**Mus musculus Il12rb1 (Interleukin-12 receptor subunit beta-1)**

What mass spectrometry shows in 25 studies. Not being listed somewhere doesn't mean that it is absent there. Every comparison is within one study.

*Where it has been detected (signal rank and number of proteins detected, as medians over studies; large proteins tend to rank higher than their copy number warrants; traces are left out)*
- cytotoxic T cells: no. 2700 of 6600 (5 studies, 2400 to 3000)
- γδT17 cells: no. 2900 of 6100 (1 study)
- natural killer cells: no. 2500 of 4600 (2 studies, 2300 to 2700)
- Th2 cells: no. 3400 of 7200 (2 studies, 3000 to 3900)
- CD8+ T cells: no. 3500 of 6800 (8 studies, middle half 3200 to 3700)
- lymph node T cells: no. 3800 of 7000 (1 study)
- activated CD4+ T cells: no. 3200 of 4800 (1 study)
- T cells: no. 4200 of 7400 (1 study)

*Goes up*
- LPS and IL-4 (24 h) vs naive [CD19+ B cells sorted from lymph nodes of adult C57BL/6 mice]: quantified only in LPS + IL-4 (n=3)
- anti-CD40 + IL-4 (40 h) vs naive [B cells purified from lymph nodes of adult C57BL/6 mice]: quantified only in CD40 + IL-4 (n=3)
- anti-IgM + anti-CD40 (40 h) vs naive [B cells purified from lymph nodes of adult C57BL/6 mice]: quantified only in IgM + CD40 (n=3)
- anti-IgM + anti-CD40 + IL-4 (40 h) vs naive [B cells purified from lymph nodes of adult C57BL/6 mice]: quantified only in IgM + CD40 + IL-4 (n=3)
- anti-IgM + IL-4 (40 h) vs naive [B cells purified from lymph nodes of adult C57BL/6 mice]: quantified only in IgM + IL-4 (n=3)
- CD3/CD28 activation for 24 h vs non-stimulated, empty vector [primary CD4+ T cells from mice transduced with an empty vector]: 6.4× (n=4)
- CD3/CD28 activation for 48 h vs non-stimulated, empty vector [primary CD4+ T cells from mice transduced with an empty vector]: 7.5× (n=4)
- Dot1l knockout vs wild type [mouse CD8 T cells activated and expanded in culture for 8 days]: 2.2× (n=4)
- SGC-0946 vs DMSO [mouse CD8 T cells activated and expanded in culture for 8 days]: 2.4× (n=4)
- CD3/CD28 stimulation for 48 h vs not stimulated, Foxk1 knockout [CD8+ T cells from wild-type mice]: quantified only in KO 48 h (n=4)

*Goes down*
- rapamycin vs no rapamycin, both with anti-IgM + anti-CD40 + IL-4 [primary B cells from mouse lymph nodes, activated in culture]: quantified only in IgM+CD40+IL-4 (n=3)
- PD184352 (2 uM) vs no inhibitor, both GP33-stimulated for 24 h [CD8 T cells sorted from lymph nodes of P14 TCR-transgenic mice after in vitro peptide stimulation]: 2.8× (n=3)
- Tmed10 knockout vs non-targeting control sgRNA [anti-CD3-activated CD8 T cells from spleens of OT-I/Cas9 mice, expanded in culture]: 1.6× (n=6)

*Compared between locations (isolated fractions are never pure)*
- TIS vs parental cell lysate [Mus musculus T-cell blasts]: quantified only in CD4 TIS (n=3)
- exosomes vs parental cell lysate [Mus musculus T-cell blasts]: quantified only in CD4 exosomes (n=3)